Title: Equus caballus SCARA5 scavenger receptor class A, member 5

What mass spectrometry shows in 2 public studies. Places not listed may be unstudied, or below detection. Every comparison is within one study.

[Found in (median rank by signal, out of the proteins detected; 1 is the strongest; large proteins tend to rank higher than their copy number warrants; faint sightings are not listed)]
right ventricle	rank 2200 of 4600 (1 study)
right atrium	rank 2300 of 4800 (1 study)
left ventricle	rank 2700 of 4500 (1 study)
superficial digital flexor tendon	rank 2800 of 4600 (1 study)
common digital extensor tendon	rank 2600 of 3800 (1 study)
left atrium	rank 3000 of 4500 (1 study)